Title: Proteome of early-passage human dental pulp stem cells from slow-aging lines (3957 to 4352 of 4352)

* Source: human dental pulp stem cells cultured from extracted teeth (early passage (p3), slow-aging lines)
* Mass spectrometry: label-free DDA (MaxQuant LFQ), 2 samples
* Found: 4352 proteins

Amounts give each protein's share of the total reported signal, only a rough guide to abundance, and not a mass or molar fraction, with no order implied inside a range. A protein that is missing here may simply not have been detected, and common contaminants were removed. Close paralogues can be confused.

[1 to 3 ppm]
* ABAT
* AGO1
* AKAP13
* ALG2
* ALKBH4
* ARHGAP10
* ARHGAP5
* ARHGEF11
* ARID1A
* ARMCX1
* ATP13A5
* ATXN7L3B
* AXL
* BPNT2
* C1orf50
* CALHM5
* CDC123
* CDKN1B
* CENPB
* CEP170B
* CEP97
* CHAMP1
* CLASP2
* CLCC1
* CLEC16A
* CLGN
* CLMP
* COG6
* COIL
* COL7A1
* CORO1A
* CPNE2
* CREG1
* CRMP1
* DCUN1D3
* DECR2
* DHCR7
* DHPS
* DHRS3
* DHRS7B
* DIAPH2
* DIMT1
* DIP2A/DIP2C
* DNAAF10
* DNASE1L1
* DPH2
* E2F4
* ECD
* EIF1B
* ENOSF1
* ENPP1
* ENPP7/ENPP4
* EPB41L1
* EPHB4/EPHB3
* ERCC1
* FABP3
* FADS2
* FAM234A
* FAT4
* FBXO44
* FER
* FGF1
* FHIP2B
* FHOD3
* FMNL3
* FOSL2
* FRMD6
* FRYL
* GAS1
* GCA
* GHDC
* GNL2
* GOLT1B
* GPHN
* GPT2/GPT
* GRK2
* HEATR6
* HEMK2
* HPS5
* HSP90AA2P
* IFT20
* INPP5K
* INTS14
* INTS6
* ITM2B
* ITSN2
* JAG1
* KCMF1
* KIF11
* KIF1C
* KIFAP3
* KLHL13
* LACC1
* LIG3
* LNPEP
* LOXL3
* LPCAT1
* LRRC14
* LTBP4
* MARK3
* ME3
* MED15
* METTL2B/METTL2A
* MFN1
* MMADHC
* MPHOSPH10
* MRPS25
* MRPS28
* MSTO1
* MTX1
* MYO1D
* NAA30
* NADSYN1
* NCOA5
* NDUFAF5
* NDUFAF7
* NEFM
* NOTCH3
* NPHP3
* OAS2
* OGFOD1
* PALMD
* PCF11
* PEG10
* PFKFB3
* PHLDB2
* PIGK
* PIGT
* PIK3CD
* PIK3R4
* PITPNC1
* PLXNA1
* PNKP
* PPP1R14A
* PPP1R37
* PPP3CC
* PPP4R2
* PPTC7
* PREB
* PRIM1
* PRKCD
* PTDSS1
* PTGR2
* PTPN13
* PTPN14
* PVR
* PWP2
* RASAL2
* RBM15
* RBM19
* RBM27
* RFC1
* RIF1
* RMC1
* RNASEH2A
* RRP8
* SARM1
* SDC2
* SH3BGRL2
* SH3BP1
* SLC12A2
* SLC25A13
* SLC30A7
* SMG9
* SOWAHC
* SPCS2
* SPG21
* SPON1
* SRC
* SSBP1
* STK38L
* SUGP1
* TAF7
* TANGO2
* TBC1D2B
* TFPI
* TGFBR3
* THBS2
* THOC7
* TIMM23B/TIMM23
* TINAGL1
* TLE3
* TMED2
* TMTC3
* TMX2
* TNFRSF10B
* TNS2
* TNXB
* TPRKB
* TRAF2
* TRIM22
* TRIM56
* TRMT1
* TTC17
* TTC39B
* UBAC1
* USP25
* USP46/USP12
* USP8
* UTP15
* VIPAS39
* VPS11
* VPS8
* VWA8
* WDR3
* WDR41
* WDR46
* WDR48
* WWTR1
* XPC
* YIF1B
* ZCCHC8
* ZFTRAF1
* ZHX3
* ZWILCH
* ZYG11B

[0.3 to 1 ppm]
* AATF
* ABCC4
* ACYP2
* ANAPC1
* ANK3
* AOX1
* APOOL
* APTX
* ARHGEF6
* ATAD1
* ATAD3B
* BICC1
* BPHL
* BTN3A3
* CACNB3
* CAMKK2
* CASC3
* CCDC134
* CDC37L1
* CDK17
* CDK7
* CES1
* CFAP298
* CHL1
* COG4
* COL15A1
* COL16A1
* COL5A3
* CPM
* CRTC2
* CTR9
* DAB2IP
* DAGLB
* DDX52
* DENND2A
* DERL1
* DGKQ
* DLG5
* DNAJC1
* DNAJC17
* ECSIT
* EFEMP1
* ERCC6
* EXOG
* FAM180A
* FARP2
* FMR1
* FNBP4
* GEMIN4
* GINS4
* GPR107
* GTF2H4
* GTF3C3
* GTF3C5
* HCFC2
* HDAC4
* HMGXB4
* HS2ST1
* HSPA12A
* HSPB2
* IFIT2
* IFT140
* IGSF8
* INTS4
* ITGA7
* ITPK1
* KCTD21/KCTD1
* KLHL11
* KLHL42
* KRT7
* LRRC32
* LYN
* MAFF/MAFK/MAFG
* MAGT1
* MANBA
* MAPKAP1
* MBD1
* MBD3
* MEST
* MICALL2
* MICU1
* MOCS3
* MPHOSPH8
* MRPL24
* MTM1
* MX1
* NAAA
* NCK2
* NCOA6
* NDOR1
* NELFCD
* NHS
* NID1
* NOLC1
* NOP9
* NRP2
* NT5C3A
* NUDT18
* OTUD7B
* PARD3B
* PDHX
* PDZRN3
* PIK3C2A
* PIP5K1C
* PLAT
* PLEKHF1
* PLXNA3
* PLXND1
* PNMA2
* POGLUT2
* POLD1
* PRIM2
* PRKAB2
* PTPRM
* RAB27B
* RAPGEF2
* RGN
* RIOX2
* RLIG1
* SAAL1
* SAP18
* SEPHS2
* SERPINB2
* SHROOM1
* SLC25A22
* SLC44A1
* STAG2/STAG1
* STAT5A
* STK17A
* STX18
* SULF1
* SYDE1
* TANGO6
* TBC1D22A
* TBC1D4
* TBCK
* TCIRG1
* THOC1
* TTC38
* UBP1
* UBR2
* UBR3
* UBR5
* UQCRQ
* UXS1
* WDFY3
* WDR7
* WDR74
* XIRP1
* ZDHHC5
* ZNFX1

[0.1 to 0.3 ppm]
* AKAP11
* BTAF1
* CHMP7
* COBLL1
* COL14A1
* DHX32
* DOP1B
* EIF4EBP2
* MCL1
* MED23
* MED24
* MRPS18A
* OTUD4
* PLEKHG2
* POLR3A
* PPP2R5A
* RNF41
* RTN1
* SLIT3
* SNX30
* SORBS2
* SUGP2
* THADA
* TTC28

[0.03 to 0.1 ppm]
* ATM
* DNAJC11
* EFR3A
* GGA1
* PTGIS